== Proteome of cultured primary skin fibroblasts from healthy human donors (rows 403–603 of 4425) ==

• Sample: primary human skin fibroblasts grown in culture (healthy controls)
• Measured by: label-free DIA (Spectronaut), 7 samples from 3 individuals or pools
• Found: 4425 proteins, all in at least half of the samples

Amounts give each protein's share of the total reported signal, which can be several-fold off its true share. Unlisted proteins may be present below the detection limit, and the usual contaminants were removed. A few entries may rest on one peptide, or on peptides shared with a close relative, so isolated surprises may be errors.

ACOT8 (Acyl-coenzyme A thioesterase 8) [O14734]: 420 ppm; COPB1 (Coatomer subunit beta) [P53618]: 410 ppm; MYO1B (Unconventional myosin-Ib) [O43795]: 410 ppm; MTHFD1 (C-1-tetrahydrofolate synthase, cytoplasmic) [P11586]: 410 ppm; VPS35 (Vacuolar protein sorting-associated protein 35) [Q96QK1]: 410 ppm; MAP1B (Microtubule-associated protein 1B) [P46821]: 410 ppm; MIF (Macrophage migration inhibitory factor) [P14174]: 410 ppm; DAD1 (Dolichyl-diphosphooligosaccharide--protein glycosyltransferase subunit DAD1) [P61803]: 410 ppm; GNS (N-acetylglucosamine-6-sulfatase) [P15586]: 410 ppm; DBN1 (Drebrin) [Q16643]: 410 ppm; CBR1 (Carbonyl reductase [NADPH] 1) [P16152]: 400 ppm; PSMA7 (Proteasome subunit alpha type-7) [O14818]: 400 ppm; CTHRC1 (Collagen triple helix repeat-containing protein 1) [Q96CG8]: 400 ppm; COLGALT1 (Procollagen galactosyltransferase 1) [Q8NBJ5]: 400 ppm; IARS1 (Isoleucine--tRNA ligase, cytoplasmic) [P41252]: 400 ppm; MYL9 (Myosin regulatory light polypeptide 9) [P24844]: 400 ppm; PSMB2 (Proteasome subunit beta type-2) [P49721]: 400 ppm; RPS21 (Small ribosomal subunit protein eS21) [P63220]: 390 ppm; FUBP1 (Far upstream element-binding protein 1) [Q96AE4]: 390 ppm; YARS1 (Tyrosine--tRNA ligase, cytoplasmic) [P54577]: 390 ppm; SUB1 (Activated RNA polymerase II transcriptional coactivator p15) [P53999]: 390 ppm.
SRM (Spermidine synthase) [P19623]: 390 ppm; ACTR3 (Actin-related protein 3) [P61158]: 380 ppm; IKBIP (Inhibitor of nuclear factor kappa-B kinase-interacting protein) [Q70UQ0]: 380 ppm; HSD17B4 (Peroxisomal multifunctional enzyme type 2) [P51659]: 380 ppm; SEC23A (Protein transport protein Sec23A) [Q15436]: 380 ppm; SEC22B (Vesicle-trafficking protein SEC22b) [O75396]: 380 ppm; LMNB1 (Lamin-B1) [P20700]: 380 ppm; RUVBL2 (RuvB-like 2) [Q9Y230]: 380 ppm; AP2B1 (AP-2 complex subunit beta) [P63010]: 380 ppm; MYH14 (Myosin-14) [Q7Z406]: 380 ppm; RPS5 (Small ribosomal subunit protein uS7) [P46782]: 380 ppm; ATP5F1C (ATP synthase F(1) complex subunit gamma, mitochondrial) [P36542]: 380 ppm; CNPY2 (Protein canopy homolog 2) [Q9Y2B0]: 380 ppm; MRTO4 (mRNA turnover protein 4 homolog) [Q9UKD2]: 370 ppm; RNH1 (Ribonuclease inhibitor) [P13489]: 370 ppm; HSPA4L (Heat shock 70 kDa protein 4L) [O95757]: 370 ppm; ATP5PD (ATP synthase peripheral stalk subunit d, mitochondrial) [O75947]: 370 ppm; DCTN2 (Dynactin subunit 2) [Q13561]: 370 ppm; PCBP1 (Poly(rC)-binding protein 1) [Q15365]: 370 ppm; NAGK (N-acetyl-D-glucosamine kinase) [Q9UJ70]: 370 ppm; FHL2 (Four and a half LIM domains protein 2) [Q14192]: 370 ppm.
ILF3 (Interleukin enhancer-binding factor 3) [Q12906]: 370 ppm; RPS11 (Small ribosomal subunit protein uS17) [P62280]: 370 ppm; IMPDH2 (Inosine-5'-monophosphate dehydrogenase 2) [P12268]: 370 ppm; LMO7 (LIM domain only protein 7) [Q8WWI1]: 370 ppm; PSMD8 (26S proteasome non-ATPase regulatory subunit 8) [P48556]: 370 ppm; SPEN (Msx2-interacting protein) [Q96T58]: 370 ppm; SPCS3 (Signal peptidase complex subunit 3) [P61009]: 360 ppm; FER1L6 (Fer-1-like protein 6) [Q2WGJ9]: 360 ppm; CTSB (Cathepsin B) [P07858]: 360 ppm; ASPH (Aspartyl/asparaginyl beta-hydroxylase) [Q12797]: 360 ppm; ATIC (Bifunctional purine biosynthesis protein ATIC) [P31939]: 360 ppm; RPL9 (Large ribosomal subunit protein uL6) [P32969]: 360 ppm; AHCYL1 (S-adenosylhomocysteine hydrolase-like protein 1) [O43865]: 350 ppm; PGK1 (Phosphoglycerate kinase 1) [P00558]: 350 ppm; ATL3 (Atlastin-3) [Q6DD88]: 350 ppm; AKR1B1 (Aldo-keto reductase family 1 member B1) [P15121]: 350 ppm; HYOU1 (Hypoxia up-regulated protein 1) [Q9Y4L1]: 350 ppm; FHL1 (Four and a half LIM domains protein 1) [Q13642]: 350 ppm; HP1BP3 (Heterochromatin protein 1-binding protein 3) [Q5SSJ5]: 350 ppm; AARS1 (Alanine--tRNA ligase, cytoplasmic) [P49588]: 350 ppm; RALY (RNA-binding protein Raly) [Q9UKM9]: 350 ppm.
RAB18 (Ras-related protein Rab-18) [Q9NP72]: 350 ppm; PDLIM4 (PDZ and LIM domain protein 4) [P50479]: 350 ppm; HNRNPH3 (Heterogeneous nuclear ribonucleoprotein H3) [P31942]: 350 ppm; CD109 (CD109 antigen) [Q6YHK3]: 350 ppm; LIMA1 (LIM domain and actin-binding protein 1) [Q9UHB6]: 350 ppm; RAB5C (Ras-related protein Rab-5C) [P51148]: 350 ppm; TGFBI (Transforming growth factor-beta-induced protein ig-h3) [Q15582]: 350 ppm; GNAI2 (Guanine nucleotide-binding protein G(i) subunit alpha-2) [P04899]: 350 ppm; ELFN1 (Protein ELFN1) [P0C7U0]: 340 ppm; ANXA4 (Annexin A4) [P09525]: 340 ppm; NNMT (Nicotinamide N-methyltransferase) [P40261]: 340 ppm; IDH2 (Isocitrate dehydrogenase [NADP], mitochondrial) [P48735]: 340 ppm; RPL18A (Large ribosomal subunit protein eL20) [Q02543]: 340 ppm; YBX1 (Y-box-binding protein 1) [P67809]: 340 ppm; RSU1 (Ras suppressor protein 1) [Q15404]: 340 ppm; EPRS1 (Bifunctional glutamate/proline--tRNA ligase) [P07814]: 340 ppm; ELAVL1 (ELAV-like protein 1) [Q15717]: 340 ppm; AP2A1 (AP-2 complex subunit alpha-1) [O95782]: 340 ppm; USP48 (Ubiquitin carboxyl-terminal hydrolase 48) [Q86UV5]: 340 ppm; HINT1 (Adenosine 5'-monophosphoramidase HINT1) [P49773]: 340 ppm; CSE1L (Exportin-2) [P55060]: 330 ppm.
PSMC2 (26S proteasome regulatory subunit 7) [P35998]: 330 ppm; EIF3E (Eukaryotic translation initiation factor 3 subunit E) [P60228]: 330 ppm; EWSR1 (RNA-binding protein EWS) [Q01844]: 330 ppm; ENO2 (Gamma-enolase) [P09104]: 330 ppm; GBA1 (Lysosomal acid glucosylceramidase) [P04062]: 330 ppm; PSMC4 (26S proteasome regulatory subunit 6B) [P43686]: 330 ppm; RUVBL1 (RuvB-like 1) [Q9Y265]: 330 ppm; SECISBP2 (Selenocysteine insertion sequence-binding protein 2) [Q96T21]: 330 ppm; PPIC (Peptidyl-prolyl cis-trans isomerase C) [P45877]: 330 ppm; PPL (Periplakin) [O60437]: 330 ppm; HEXB (Beta-hexosaminidase subunit beta) [P07686]: 330 ppm; TMEM109 (Voltage-gated monoatomic cation channel TMEM109) [Q9BVC6]: 330 ppm; CPT2 (Carnitine O-palmitoyltransferase 2, mitochondrial) [P23786]: 330 ppm; TPD52L2 (Tumor protein D54) [O43399]: 330 ppm; COTL1 (Coactosin-like protein) [Q14019]: 330 ppm; CAND1 (Cullin-associated NEDD8-dissociated protein 1) [Q86VP6]: 330 ppm; UGGT1 (UDP-glucose:glycoprotein glucosyltransferase 1) [Q9NYU2]: 330 ppm; CSTB (Cystatin-B) [P04080]: 320 ppm; CDC37 (Hsp90 co-chaperone Cdc37) [Q16543]: 320 ppm; DECR1 (2,4-dienoyl-CoA reductase [(3E)-enoyl-CoA-producing], mitochondrial) [Q16698]: 320 ppm; UGP2 (UTP--glucose-1-phosphate uridylyltransferase) [Q16851]: 320 ppm.
ATP5MG (ATP synthase F(0) complex subunit g, mitochondrial) [O75964]: 320 ppm; PCK2 (Phosphoenolpyruvate carboxykinase [GTP], mitochondrial) [Q16822]: 320 ppm; DDB1 (DNA damage-binding protein 1) [Q16531]: 320 ppm; ERO1A (ERO1-like protein alpha) [Q96HE7]: 320 ppm; PYGB (Glycogen phosphorylase, brain form) [P11216]: 320 ppm; EIF4G1 (Eukaryotic translation initiation factor 4 gamma 1) [Q04637]: 320 ppm; CTNNA1 (Catenin alpha-1) [P35221]: 320 ppm; MYO1D (Unconventional myosin-Id) [O94832]: 320 ppm; HNRNPA1 (Heterogeneous nuclear ribonucleoprotein A1) [P09651]: 320 ppm; VDAC3 (Non-selective voltage-gated ion channel VDAC3) [Q9Y277]: 320 ppm; MAP1A (Microtubule-associated protein 1A) [P78559]: 320 ppm; HMGA1 (High mobility group protein HMG-I/HMG-Y) [P17096]: 320 ppm; PALLD (Palladin) [Q8WX93]: 320 ppm; ADH5 (Alcohol dehydrogenase class-3) [P11766]: 320 ppm; HSPG2 (Basement membrane-specific heparan sulfate proteoglycan core protein) [P98160]: 310 ppm; PSMD13 (26S proteasome non-ATPase regulatory subunit 13) [Q9UNM6]: 310 ppm; EHD1 (EH domain-containing protein 1) [Q9H4M9]: 310 ppm; FKBP11 (Peptidyl-prolyl cis-trans isomerase FKBP11) [Q9NYL4]: 310 ppm; ARL6IP5 (PRA1 family protein 3) [O75915]: 310 ppm; COMT (Catechol O-methyltransferase) [P21964]: 310 ppm; AFG2B (ATPase family gene 2 protein homolog B) [Q9BVQ7]: 310 ppm.
TMX3 (Protein disulfide-isomerase TMX3) [Q96JJ7]: 310 ppm; EPHX1 (Epoxide hydrolase 1) [P07099]: 310 ppm; TMX1 (Thioredoxin-related transmembrane protein 1) [Q9H3N1]: 310 ppm; STAT1 (Signal transducer and activator of transcription 1-alpha/beta) [P42224]: 310 ppm; HSPB7 (Heat shock protein beta-7) [Q9UBY9]: 310 ppm; RPLP1 (Large ribosomal subunit protein P1) [P05386]: 310 ppm; ARF6 (ADP-ribosylation factor 6) [P62330]: 300 ppm; NAP1L1 (Nucleosome assembly protein 1-like 1) [P55209]: 300 ppm; PLBD2 (Putative phospholipase B-like 2) [Q8NHP8]: 300 ppm; FKBP3 (Peptidyl-prolyl cis-trans isomerase FKBP3) [Q00688]: 300 ppm; USO1 (General vesicular transport factor p115) [O60763]: 300 ppm; SIPA1 (Signal-induced proliferation-associated protein 1) [Q96FS4]: 300 ppm; TMED10 (Transmembrane emp24 domain-containing protein 10) [P49755]: 300 ppm; EIF4A3 (Eukaryotic initiation factor 4A-III) [P38919]: 300 ppm; PTGIS (Prostacyclin synthase) [Q16647]: 300 ppm; DDX1 (ATP-dependent RNA helicase DDX1) [Q92499]: 300 ppm; SF3B2 (Splicing factor 3B subunit 2) [Q13435]: 300 ppm; GBE1 (1,4-alpha-glucan-branching enzyme) [Q04446]: 300 ppm; SAR1A (Small COPII coat GTPase SAR1A) [Q9NR31]: 300 ppm; YWHAG (14-3-3 protein gamma) [P61981]: 300 ppm; SLC3A2 (Amino acid transporter heavy chain SLC3A2) [P08195]: 300 ppm.
BUB3 (Mitotic checkpoint protein BUB3) [O43684]: 300 ppm; COX6C (Cytochrome c oxidase subunit 6C) [P09669]: 290 ppm; HMGB1 (High mobility group protein B1) [P09429]: 290 ppm; RANBP1 (Ran-specific GTPase-activating protein) [P43487]: 290 ppm; HARS1 (Histidine--tRNA ligase, cytoplasmic) [P12081]: 290 ppm; CDC42 (Cell division control protein 42 homolog) [P60953]: 290 ppm; PCNA (Proliferating cell nuclear antigen) [P12004]: 290 ppm; ILK (Scaffold protein ILK) [Q13418]: 290 ppm; LAMP2 (Lysosome-associated membrane glycoprotein 2) [P13473]: 290 ppm; HNRNPDL (Heterogeneous nuclear ribonucleoprotein D-like) [O14979]: 290 ppm; CD151 (CD151 antigen) [P48509]: 290 ppm; CCT5 (T-complex protein 1 subunit epsilon) [P48643]: 290 ppm; SLC25A6 (ADP/ATP translocase 3) [P12236]: 290 ppm; USP14 (Ubiquitin carboxyl-terminal hydrolase 14) [P54578]: 290 ppm; NIBAN2 (Protein Niban 2) [Q96TA1]: 290 ppm; RECQL (ATP-dependent DNA helicase Q1) [P46063]: 290 ppm; RARS1 (Arginine--tRNA ligase, cytoplasmic) [P54136]: 290 ppm; PLD3 (5'-3' exonuclease PLD3) [Q8IV08]: 290 ppm; SARS1 (Serine--tRNA ligase, cytoplasmic) [P49591]: 280 ppm; IARS2 (Isoleucine--tRNA ligase, mitochondrial) [Q9NSE4]: 280 ppm; MOGS (Mannosyl-oligosaccharide glucosidase) [Q13724]: 280 ppm.
BZW1 (eIF5-mimic protein 2) [Q7L1Q6]: 280 ppm; RPS26 (Small ribosomal subunit protein eS26) [P62854]: 280 ppm; PPP1R12A (Protein phosphatase 1 regulatory subunit 12A) [O14974]: 280 ppm; KHDRBS1 (KH domain-containing, RNA-binding, signal transduction-associated protein 1) [Q07666]: 280 ppm; MGST3 (Glutathione S-transferase 3, mitochondrial) [O14880]: 280 ppm; ACOT7 (Cytosolic acyl coenzyme A thioester hydrolase) [O00154]: 280 ppm; QARS1 (Glutamine--tRNA ligase) [P47897]: 280 ppm; ACAA2 (3-ketoacyl-CoA thiolase, mitochondrial) [P42765]: 280 ppm; PLS3 (Plastin-3) [P13797]: 280 ppm; TARS1 (Threonine--tRNA ligase 1, cytoplasmic) [P26639]: 280 ppm; EIF5 (Eukaryotic translation initiation factor 5) [P55010]: 280 ppm; SPARC (SPARC) [P09486]: 280 ppm; DDX17 (Probable ATP-dependent RNA helicase DDX17) [Q92841]: 270 ppm; HNRNPH1 (Heterogeneous nuclear ribonucleoprotein H) [P31943]: 270 ppm; RABL3 (Rab-like protein 3) [Q5HYI8]: 270 ppm; GFPT1 (Glutamine--fructose-6-phosphate aminotransferase [isomerizing] 1) [Q06210]: 270 ppm; NSF (Vesicle-fusing ATPase) [P46459]: 270 ppm; DDX5 (Probable ATP-dependent RNA helicase DDX5) [P17844]: 270 ppm; EIF4H (Eukaryotic translation initiation factor 4H) [Q15056]: 270 ppm; PALM2AKAP2 (PALM2-AKAP2 fusion protein) [Q9Y2D5]: 270 ppm; PFKP (ATP-dependent 6-phosphofructokinase, platelet type) [Q01813]: 270 ppm.
ATP5MF (ATP synthase F(0) complex subunit f, mitochondrial) [P56134]: 270 ppm; REXO2 (Oligoribonuclease, mitochondrial) [Q9Y3B8]: 270 ppm; ASNS (Asparagine synthetase [glutamine-hydrolyzing]) [P08243]: 270 ppm; RPS27L (Ribosomal protein eS27-like) [Q71UM5]: 270 ppm; LOX (Protein-lysine 6-oxidase) [P28300]: 270 ppm; PSMB4 (Proteasome subunit beta type-4) [P28070]: 270 ppm; GPI (Glucose-6-phosphate isomerase) [P06744]: 270 ppm; PSMD3 (26S proteasome non-ATPase regulatory subunit 3) [O43242]: 260 ppm; CAPG (Macrophage-capping protein) [P40121]: 260 ppm; RPL38 (Large ribosomal subunit protein eL38) [P63173]: 260 ppm; PABPC4 (Polyadenylate-binding protein 4) [Q13310]: 260 ppm; EIF4B (Eukaryotic translation initiation factor 4B) [P23588]: 260 ppm.